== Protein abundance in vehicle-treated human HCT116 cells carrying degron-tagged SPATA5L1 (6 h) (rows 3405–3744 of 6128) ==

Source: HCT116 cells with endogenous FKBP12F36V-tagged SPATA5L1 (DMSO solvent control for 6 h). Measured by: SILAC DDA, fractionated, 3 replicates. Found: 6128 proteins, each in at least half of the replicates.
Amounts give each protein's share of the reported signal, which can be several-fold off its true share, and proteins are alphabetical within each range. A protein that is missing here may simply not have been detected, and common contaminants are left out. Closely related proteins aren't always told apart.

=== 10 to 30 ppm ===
ABCB10 (ATP-binding cassette sub-family B member 10, mitochondrial) [Q9NRK6]; ABLIM1 (Actin-binding LIM protein 1) [O14639]; ABR (Active breakpoint cluster region-related protein) [Q12979]; ACAP2 (Arf-GAP with coiled-coil, ANK repeat and PH domain-containing protein 2) [Q15057]; ACTR1B (Beta-centractin) [P42025]; ADD3 (Gamma-adducin) [Q9UEY8]; AFG2B (ATPase family gene 2 protein homolog B) [Q9BVQ7]; AGTRAP (Type-1 angiotensin II receptor-associated protein) [Q6RW13]; ALAS1 (5-aminolevulinate synthase, non-specific, mitochondrial) [P13196]; ALDH6A1 (Methylmalonate-semialdehyde/malonate-semialdehyde dehydrogenase [acylating], mitochondrial) [Q02252]; ALKBH1 (Nucleic acid dioxygenase ALKBH1) [Q13686]; ALMS1 (Centrosome-associated protein ALMS1) [Q8TCU4]; ANKRD28 (Serine/threonine-protein phosphatase 6 regulatory ankyrin repeat subunit A) [O15084]; ANLN (Anillin) [Q9NQW6]; AP1G2 (AP-1 complex subunit gamma-like 2) [O75843]; AP1S1 (AP-1 complex subunit sigma-1A) [P61966]; APTX (Aprataxin) [Q7Z2E3]; ARAP1 (Arf-GAP with Rho-GAP domain, ANK repeat and PH domain-containing protein 1) [Q96P48]; ARHGAP12 (Rho GTPase-activating protein 12) [Q8IWW6]; ARL1 (ADP-ribosylation factor-like protein 1) [P40616]; ARL2 (ADP-ribosylation factor-like protein 2) [P36404]; ASAP1 (Arf-GAP with SH3 domain, ANK repeat and PH domain-containing protein 1) [Q9ULH1]; ASCC1 (Activating signal cointegrator 1 complex subunit 1) [Q8N9N2]; ASF1A (Histone chaperone ASF1A) [Q9Y294]; ATG16L1 (Autophagy-related protein 16-1) [Q676U5]; BAG4 (BAG family molecular chaperone regulator 4) [O95429]; BCAM (Basal cell adhesion molecule) [P50895]; BDH1 (D-beta-hydroxybutyrate dehydrogenase, mitochondrial) [Q02338]; BICD2 (Protein bicaudal D homolog 2) [Q8TD16].
BLTP3B (Bridge-like lipid transfer protein family member 3B) [A0JNW5]; BOD1L1 (Biorientation of chromosomes in cell division protein 1-like 1) [Q8NFC6]; BOLA3 (BolA-like protein 3) [Q53S33]; BRI3BP (BRI3-binding protein) [Q8WY22]; CA13 (Carbonic anhydrase 13) [Q8N1Q1]; CACTIN (Splicing factor Cactin) [Q8WUQ7]; CAMK2G (calcium/calmodulin-dependent protein kinase) [Q5SWX3]; CARS [E9PLP0]; CASC3 (Protein CASC3) [O15234]; CASP3 (Caspase-3) [P42574]; CASP8 (Caspase-8) [Q14790]; CAVIN3 (Caveolae-associated protein 3) [Q969G5]; CCS (Copper chaperone for superoxide dismutase) [O14618]; CD46 (Membrane cofactor protein) [P15529]; CDC123 (Translation initiation factor eIF2 assembly protein) [O75794]; CDC26 (Anaphase-promoting complex subunit CDC26) [Q8NHZ8]; CDC40 (Pre-mRNA-processing factor 17) [O60508]; CDC42EP4 (Cdc42 effector protein 4) [Q9H3Q1]; CFAP20 (Cilia- and flagella-associated protein 20) [Q9Y6A4]; CGGBP1 (CGG triplet repeat-binding protein 1) [Q9UFW8]; CHCHD1 (Small ribosomal subunit protein mS37) [Q96BP2]; CHCHD4 (Mitochondrial intermembrane space import and assembly protein 40) [Q8N4Q1]; CHD2 (Chromodomain-helicase-DNA-binding protein 2) [O14647]; CIAO3 (Cytosolic iron-sulfur assembly component 3) [Q9H6Q4]; CLMN (Calmin) [Q96JQ2]; CMAS (N-acylneuraminate cytidylyltransferase) [Q8NFW8]; CMC1 (COX assembly mitochondrial protein homolog) [Q7Z7K0]; CNOT10 (CCR4-NOT transcription complex subunit 10) [Q9H9A5]; CNOT7 (CCR4-NOT transcription complex subunit 7) [Q9UIV1].
COMMD8 (COMM domain-containing protein 8) [Q9NX08]; COQ5 (2-methoxy-6-polyprenyl-1,4-benzoquinol methylase, mitochondrial) [Q5HYK3]; COQ7 (NADPH-dependent 3-demethoxyubiquinone 3-hydroxylase, mitochondrial) [Q99807]; CPVL (Probable serine carboxypeptidase CPVL) [Q9H3G5]; CRYM (Ketimine reductase mu-crystallin) [Q14894]; CSRP2 (Cysteine and glycine-rich protein 2) [Q16527]; CTPS2 (CTP synthase 2) [Q9NRF8]; CYB5A (Cytochrome b5) [P00167]; CYP2S1 (Cytochrome P450 2S1) [Q96SQ9]; CYP4F11 (Cytochrome P450 4F11) [Q9HBI6]; DBR1 (Lariat debranching enzyme) [Q9UK59]; DCK (Deoxycytidine kinase) [P27707]; DCTN3 (Dynactin subunit 3) [O75935]; DCTN6 (Dynactin subunit 6) [O00399]; DERA (Deoxyribose-phosphate aldolase) [Q9Y315]; DGCR8 (Microprocessor complex subunit DGCR8) [Q8WYQ5]; DHPS (Deoxyhypusine synthase) [P49366]; DHTKD1 (2-oxoadipate dehydrogenase complex component E1) [Q96HY7]; DHX57 (Putative ATP-dependent RNA helicase DHX57) [Q6P158]; DLGAP4 (Disks large-associated protein 4) [Q9Y2H0]; DNAJC5 (DnaJ homolog subfamily C member 5) [Q9H3Z4]; DPEP1 (Dipeptidase 1) [P16444]; DPH1 (2-(3-amino-3-carboxypropyl)histidine synthase subunit 1) [Q9BZG8]; DPH2 (2-(3-amino-3-carboxypropyl)histidine synthase subunit 2) [Q9BQC3]; DPM3 (Dolichol-phosphate mannosyltransferase subunit 3) [Q9P2X0]; DRG2 (Developmentally-regulated GTP-binding protein 2) [P55039]; DTD1 (D-aminoacyl-tRNA deacylase 1) [Q8TEA8]; ECE1 (Endothelin-converting enzyme 1) [P42892]; EEFSEC (Selenocysteine-specific elongation factor) [P57772].
EIF1AD (Probable RNA-binding protein EIF1AD) [Q8N9N8]; EMC7 (Endoplasmic reticulum membrane protein complex subunit 7) [Q9NPA0]; EMSY (BRCA2-interacting transcriptional repressor EMSY) [Q7Z589]; ENO2 (Gamma-enolase) [P09104]; ERBIN (Erbin) [Q96RT1]; ERCC3 (General transcription and DNA repair factor IIH helicase/translocase subunit XPB) [P19447]; ERF (ETS domain-containing transcription factor ERF) [P50548]; ESPN (Espin) [A0A1B0GUN9]; EXOC5 (Exocyst complex component 5) [O00471]; EXOC6B (Exocyst complex component 6B) [Q9Y2D4]; FADD (FAS-associated death domain protein) [Q13158]; FAM241B (Protein FAM241B) [Q96D05]; FAM83D (Protein FAM83D) [Q9H4H8]; FIS1 (Mitochondrial fission 1 protein) [Q9Y3D6]; FLAD1 (FAD synthase) [Q8NFF5]; FOXRED1 (FAD-dependent oxidoreductase domain-containing protein 1) [Q96CU9]; FRMD8 (FERM domain-containing protein 8) [Q9BZ67]; FUCA1 (Tissue alpha-L-fucosidase) [P04066]; FYCO1 (FYVE and coiled-coil domain-containing protein 1) [Q9BQS8]; GABARAP (Gamma-aminobutyric acid receptor-associated protein) [O95166]; GATB (Glutamyl-tRNA(Gln) amidotransferase subunit B, mitochondrial) [O75879]; GATD1 (Glutamine amidotransferase-like class 1 domain-containing protein 1) [Q8NB37]; GBA1 (Lysosomal acid glucosylceramidase) [P04062]; GCC1 (GRIP and coiled-coil domain-containing protein 1) [Q96CN9]; GGA1 (ADP-ribosylation factor-binding protein GGA1) [Q9UJY5]; GINS3 (DNA replication complex GINS protein PSF3) [Q9BRX5]; GINS4 (DNA replication complex GINS protein SLD5) [Q9BRT9]; GMPR (GMP reductase 1) [P36959]; GNAI1 (Guanine nucleotide-binding protein G(i) subunit alpha-1) [P63096].
GNE (Bifunctional UDP-N-acetylglucosamine 2-epimerase/N-acetylmannosamine kinase) [Q9Y223]; GNPNAT1 (Glucosamine 6-phosphate N-acetyltransferase) [Q96EK6]; GOLM2 (Protein GOLM2) [Q6P4E1]; GOSR1 (Golgi SNAP receptor complex member 1) [E9PCW1]; GPN1 (GPN-loop GTPase 1) [Q9HCN4]; GPX8 (Probable glutathione peroxidase 8) [Q8TED1]; GSE1 (Genetic suppressor element 1) [Q14687]; GTF2H1 (General transcription factor IIH subunit 1) [P32780]; GTF3C3 (General transcription factor 3C polypeptide 3) [Q9Y5Q9]; GTF3C5 (General transcription factor 3C polypeptide 5) [Q9Y5Q8]; GUF1 (Translation factor GUF1, mitochondrial) [Q8N442]; GUK1 (Guanylate kinase) [Q16774]; H3-7 (Histone H3-7) [Q5TEC6]; HABP4 (Intracellular hyaluronan-binding protein 4) [Q5JVS0]; HACD2 (Very-long-chain (3R)-3-hydroxyacyl-CoA dehydratase 2) [Q6Y1H2]; HEATR3 (HEAT repeat-containing protein 3) [Q7Z4Q2]; HEATR6 (HEAT repeat-containing protein 6) [Q6AI08]; HECW1 (E3 ubiquitin-protein ligase HECW1) [Q76N89]; HERC2 (E3 ubiquitin-protein ligase HERC2) [O95714]; HERC4 (Probable E3 ubiquitin-protein ligase HERC4) [Q5GLZ8]; HIGD1A (HIG1 domain family member 1A, mitochondrial) [Q9Y241]; HMOX1 (Heme oxygenase 1) [P09601]; HOOK3 (Protein Hook homolog 3) [Q86VS8]; HSD17B8 ((3R)-3-hydroxyacyl-CoA dehydrogenase) [Q92506]; IER3IP1 (Immediate early response 3-interacting protein 1) [Q9Y5U9]; INPPL1 (Phosphatidylinositol 3,4,5-trisphosphate 5-phosphatase 2) [O15357]; INTS13 (Integrator complex subunit 13) [Q9NVM9]; INTS14 (Integrator complex subunit 14) [Q96SY0]; INTS9 (Integrator complex subunit 9) [Q9NV88].
IPO8 (Importin-8) [O15397]; IRF2BP1 (Interferon regulatory factor 2-binding protein 1) [Q8IU81]; ISCA2 (Iron-sulfur cluster assembly 2 homolog, mitochondrial) [Q86U28]; ITPK1 (Inositol-tetrakisphosphate 1-kinase) [Q13572]; ITSN2 (Intersectin-2) [Q9NZM3]; KIF13B (Kinesin-like protein KIF13B) [Q9NQT8]; KIF2C (Kinesin-like protein KIF2C) [Q99661]; KIFC1 (Kinesin-like protein KIFC1) [Q9BW19]; KLHL8 (Kelch-like protein 8) [Q9P2G9]; KLK6 (Kallikrein-6) [Q92876]; KMT2A (Histone-lysine N-methyltransferase 2A) [Q03164]; LAMB2 (Laminin subunit beta-2) [P55268]; LAMTOR5 (Ragulator complex protein LAMTOR5) [O43504]; LPCAT2 (Lysophosphatidylcholine acyltransferase 2) [Q7L5N7]; LRRC20 (Leucine-rich repeat-containing protein 20) [Q8TCA0]; LRRC40 (Leucine-rich repeat-containing protein 40) [Q9H9A6]; LRRC42 (Leucine-rich repeat-containing protein 42) [Q9Y546]; MAEA (E3 ubiquitin-protein transferase MAEA) [Q7L5Y9]; MAN1B1 (Endoplasmic reticulum mannosyl-oligosaccharide 1,2-alpha-mannosidase) [Q9UKM7]; MAP7D1 (MAP7 domain-containing protein 1) [Q3KQU3]; MAPK8 (Mitogen-activated protein kinase 8) [P45983]; MARCHF5 (E3 ubiquitin-protein ligase MARCHF5) [Q9NX47]; MAX (Protein max) [P61244]; MBD1 (Methyl-CpG-binding domain protein 1) [Q9UIS9]; MBLAC2 (Acyl-coenzyme A thioesterase MBLAC2) [Q68D91]; MCRIP1 (Mapk-regulated corepressor-interacting protein 1) [C9JLW8]; MEAK7 (MTOR-associated protein MEAK7) [Q6P9B6]; MED14 (Mediator of RNA polymerase II transcription subunit 14) [O60244]; MED16 (Mediator of RNA polymerase II transcription subunit 16) [Q9Y2X0].
MED28 (Mediator of RNA polymerase II transcription subunit 28) [Q9H204]; MED6 (Mediator of RNA polymerase II transcription subunit 6) [O75586]; MELTF (Melanotransferrin) [P08582]; METTL14 (N(6)-adenosine-methyltransferase non-catalytic subunit METTL14) [Q9HCE5]; MFN2 (Mitofusin-2) [O95140]; MICA (MHC class I polypeptide-related sequence A) [Q29983]; MICU1 (Calcium uptake protein 1, mitochondrial) [Q9BPX6]; MLXIPL (Carbohydrate-responsive element-binding protein) [Q9NP71]; MRFAP1 (MORF4 family-associated protein 1) [Q9Y605]; MRI1 (Methylthioribose-1-phosphate isomerase) [Q9BV20]; MROH1 (Maestro heat-like repeat-containing protein family member 1) [Q8NDA8]; MRPL22 (Large ribosomal subunit protein uL22m) [Q9NWU5]; MRPS21 (Small ribosomal subunit protein bS21m) [P82921]; MRPS30 (Large ribosomal subunit protein mL65) [Q9NP92]; MRTFB (Myocardin-related transcription factor B) [Q9ULH7]; MSTO1 (Protein misato homolog 1) [Q9BUK6]; MT-ND4 (NADH-ubiquinone oxidoreductase chain 4) [P03905]; MTARC1 (Mitochondrial amidoxime-reducing component 1) [Q5VT66]; MTX3 (Metaxin-3) [Q5HYI7]; MYO5A (Unconventional myosin-Va) [Q9Y4I1]; NACC1 (Nucleus accumbens-associated protein 1) [Q96RE7]; NAV1 (Neuron navigator 1) [Q8NEY1]; NBAS (NBAS subunit of NRZ tethering complex) [A2RRP1]; NCBP2 (Nuclear cap-binding protein subunit 2) [P52298]; NDC1 (Nucleoporin NDC1) [Q9BTX1]; NDUFAF7 (Protein arginine methyltransferase NDUFAF7, mitochondrial) [Q7L592]; NDUFB8 (NADH dehydrogenase [ubiquinone] 1 beta subcomplex subunit 8, mitochondrial) [O95169]; NEBL (Nebulette) [O76041]; NECAP1 (Adaptin ear-binding coat-associated protein 1) [Q8NC96].
NEURL4 (Neuralized-like protein 4) [Q96JN8]; NFAT5 (Nuclear factor of activated T-cells 5) [O94916]; NFKB1 (Nuclear factor NF-kappa-B p105 subunit) [P19838]; NFYA (Nuclear transcription factor Y subunit alpha) [P23511]; NFYC (Nuclear transcription factor Y subunit gamma) [Q13952]; NIPA1 (Magnesium transporter NIPA1) [Q7RTP0]; NIPBL (Nipped-B-like protein) [Q6KC79]; NKTR (NK-tumor recognition protein) [P30414]; NMRAL1 (NmrA-like family domain-containing protein 1) [Q9HBL8]; NSUN4 (5-cytosine rRNA methyltransferase NSUN4) [Q96CB9]; OS9 (Protein OS-9) [Q13438]; OVCA2 (Esterase OVCA2) [Q8WZ82]; OXLD1 (Oxidoreductase-like domain-containing protein 1) [Q5BKU9]; PACS1 (Phosphofurin acidic cluster sorting protein 1) [Q6VY07]; PAK1 (Serine/threonine-protein kinase PAK 1) [Q13153]; PAK1IP1 (p21-activated protein kinase-interacting protein 1) [Q9NWT1]; PBXIP1 (Pre-B-cell leukemia transcription factor-interacting protein 1) [Q96AQ6]; PCCA (Propionyl-CoA carboxylase alpha chain, mitochondrial) [P05165]; PDCL3 (Phosducin-like protein 3) [Q9H2J4]; PDXP (Chronophin) [Q96GD0]; PDZD8 (PDZ domain-containing protein 8) [Q8NEN9]; PHC3 (Polyhomeotic-like protein 3) [Q8NDX5]; PHF3 (PHD finger protein 3) [Q92576]; PHKA1 (Phosphorylase b kinase regulatory subunit alpha, skeletal muscle isoform) [P46020]; PIH1D1 (PIH1 domain-containing protein 1) [Q9NWS0]; PINX1 (PIN2/TERF1-interacting telomerase inhibitor 1) [Q96BK5]; PISD (Phosphatidylserine decarboxylase proenzyme, mitochondrial) [Q9UG56]; PITHD1 (PITH domain-containing protein 1) [Q9GZP4]; PKN1 (Serine/threonine-protein kinase N1) [Q16512].
PLCG1 (1-phosphatidylinositol 4,5-bisphosphate phosphodiesterase gamma-1) [P19174]; PNPLA2 (Patatin-like phospholipase domain-containing protein 2) [Q96AD5]; POLE (DNA polymerase epsilon catalytic subunit A) [Q07864]; POLG2 (DNA polymerase subunit gamma-2) [Q9UHN1]; POLR3D (DNA-directed RNA polymerase III subunit RPC4) [P05423]; POMK (Protein O-mannose kinase) [Q9H5K3]; PPIC (Peptidyl-prolyl cis-trans isomerase C) [P45877]; PPIP5K2 (Inositol hexakisphosphate and diphosphoinositol-pentakisphosphate kinase 2) [O43314]; PPM1A (Protein phosphatase 1A) [P35813]; PPP4C (Serine/threonine-protein phosphatase 4 catalytic subunit) [P60510]; PPP4R1 (Serine/threonine-protein phosphatase 4 regulatory subunit 1) [Q8TF05]; PPP6R1 (Serine/threonine-protein phosphatase 6 regulatory subunit 1) [Q9UPN7]; PROSER2 (Proline and serine-rich protein 2) [Q86WR7]; PRPF39 (Pre-mRNA-processing factor 39) [Q86UA1]; PRRC2B (Protein PRRC2B) [Q5JSZ5]; PSMG2 (Proteasome assembly chaperone 2) [Q969U7]; PUDP (Pseudouridine-5'-phosphatase) [Q08623]; PUSL1 (tRNA pseudouridine synthase-like 1) [Q8N0Z8]; PVR (Poliovirus receptor) [P15151]; QPCTL (Glutaminyl-peptide cyclotransferase-like protein) [Q9NXS2]; QRSL1 (Glutamyl-tRNA(Gln) amidotransferase subunit A, mitochondrial) [Q9H0R6]; QSOX2 (Sulfhydryl oxidase 2) [Q6ZRP7]; RBM19 (Probable RNA-binding protein 19) [Q9Y4C8]; RER1 (Protein RER1) [O15258]; RHEB (GTP-binding protein Rheb) [Q15382]; RHOF (Rho-related GTP-binding protein RhoF) [Q9HBH0]; RNF114 (E3 ubiquitin-protein ligase RNF114) [Q9Y508]; RPAP1 (RNA polymerase II-associated protein 1) [Q9BWH6]; RPP40 (Ribonuclease P protein subunit p40) [O75818].
RRM2B (Ribonucleoside-diphosphate reductase subunit M2 B) [Q7LG56]; RTF2 (Replication termination factor 2) [Q9BY42]; SCD5 (Stearoyl-CoA desaturase 5) [Q86SK9]; SDC4 (Syndecan-4) [P31431]; SDHC (Succinate dehydrogenase cytochrome b560 subunit, mitochondrial) [Q99643]; SEC24D (Protein transport protein Sec24D) [O94855]; SGSH (N-sulphoglucosamine sulphohydrolase) [P51688]; SH2D4A (SH2 domain-containing protein 4A) [Q9H788]; SIRT1 (NAD-dependent protein deacetylase sirtuin-1) [Q96EB6]; SLC19A1 (Reduced folate transporter) [P41440]; SLC25A20 (Mitochondrial carnitine/acylcarnitine carrier protein) [O43772]; SLC27A4 (Long-chain fatty acid transport protein 4) [Q6P1M0]; SLC35A4 (SLC35A4 upstream open reading frame protein) [L0R6Q1]; SLFN5 (Schlafen family member 5) [Q08AF3]; SMC5 (Structural maintenance of chromosomes protein 5) [Q8IY18]; SMG1 (Serine/threonine-protein kinase SMG1) [Q96Q15]; SNX18 (Sorting nexin-18) [Q96RF0]; SORBS3 (Vinexin) [O60504]; SRC (Proto-oncogene tyrosine-protein kinase Src) [P12931]; STING1 (Stimulator of interferon genes protein) [Q86WV6]; STK3 (Serine/threonine-protein kinase 3) [Q13188]; STOM (Stomatin) [P27105]; STX4 (Syntaxin-4) [Q12846]; STX6 (Syntaxin-6) [O43752]; STXBP3 (Syntaxin-binding protein 3) [O00186]; SUSD2 (Sushi domain-containing protein 2) [Q9UGT4]; TAB1 (TGF-beta-activated kinase 1 and MAP3K7-binding protein 1) [Q15750]; TACC2 (Transforming acidic coiled-coil-containing protein 2) [O95359]; TAF10 (Transcription initiation factor TFIID subunit 10) [Q12962].
TASOR (Protein TASOR) [Q9UK61]; TBC1D2 (TBC1 domain family member 2A) [Q9BYX2]; TBC1D9B (TBC1 domain family member 9B) [Q66K14]; TDRKH (Tudor and KH domain-containing protein) [Q9Y2W6]; TELO2 (Telomere length regulation protein TEL2 homolog) [Q9Y4R8]; TEX264 (Testis-expressed protein 264) [Q9Y6I9]; THAP12 (52 kDa repressor of the inhibitor of the protein kinase) [O43422]; THYN1 (Thymocyte nuclear protein 1) [Q9P016]; TIAM1 (Rho guanine nucleotide exchange factor TIAM1) [Q13009]; TJP3 (Tight junction protein ZO-3) [O95049]; TMBIM6 (Bax inhibitor 1) [P55061]; TMEM165 (Putative divalent cation/proton antiporter TMEM165) [Q9HC07]; TMEM201 (Transmembrane protein 201) [Q5SNT2]; TMEM256 (Transmembrane protein 256) [Q8N2U0]; TMEM87A (Transmembrane protein 87A) [Q8NBN3]; TMSB15B/TMSB15A (Thymosin beta-15B) [P0CG35]; TNFAIP2 (Tumor necrosis factor alpha-induced protein 2) [Q03169]; TRADD (Tumor necrosis factor receptor type 1-associated DEATH domain protein) [Q15628]; TRAM1 (Translocating chain-associated membrane protein 1) [Q15629]; TRIAP1 (TP53-regulated inhibitor of apoptosis 1) [O43715]; TRIM21 (E3 ubiquitin-protein ligase TRIM21) [P19474]; TRIT1 (tRNA dimethylallyltransferase) [Q9H3H1]; TRMT6 (tRNA (adenine(58)-N(1))-methyltransferase non-catalytic subunit TRM6) [Q9UJA5]; TSTD1 (Thiosulfate:glutathione sulfurtransferase) [Q8NFU3]; TYMS (Thymidylate synthase) [P04818]; UAP1 (UDP-N-acetylhexosamine pyrophosphorylase) [Q16222]; UBE2A (Ubiquitin-conjugating enzyme E2 A) [P49459]; UBE2G1 (Ubiquitin-conjugating enzyme E2 G1) [P62253]; UBE2L6 (Ubiquitin/ISG15-conjugating enzyme E2 L6) [O14933].
UBE2S (Ubiquitin-conjugating enzyme E2 S) [Q16763]; UBQLN2 (Ubiquilin-2) [Q9UHD9]; UBR2 (E3 ubiquitin-protein ligase UBR2) [Q8IWV8]; UBXN6 (UBX domain-containing protein 6) [Q9BZV1]; UNG (Uracil-DNA glycosylase) [P13051]; UNK (RING finger protein unkempt homolog) [Q9C0B0]; UPF3B (Regulator of nonsense transcripts 3B) [Q9BZI7]; UQCC1 (Ubiquinol-cytochrome c reductase complex assembly factor 1) [Q9NVA1]; VAMP7 (Vesicle-associated membrane protein 7) [P51809]; VARS2 (Valine--tRNA ligase, mitochondrial) [A0A140TA35]; WBP4 (WW domain-binding protein 4) [O75554]; WDR35 (WD repeat-containing protein 35) [Q9P2L0]; WDR70 (WD repeat-containing protein 70) [Q9NW82]; WFS1 (Wolframin) [O76024]; YIF1B (Protein YIF1B) [Q5BJH7]; YIPF5 (Protein YIPF5) [Q969M3]; ZBTB21 (Zinc finger and BTB domain-containing protein 21) [Q9ULJ3]; ZC2HC1A (Zinc finger C2HC domain-containing protein 1A) [Q96GY0]; ZFAND1 (AN1-type zinc finger protein 1) [Q8TCF1]; ZNF384 (Zinc finger protein 384) [Q8TF68]; ZRANB2 (Zinc finger Ran-binding domain-containing protein 2) [O95218].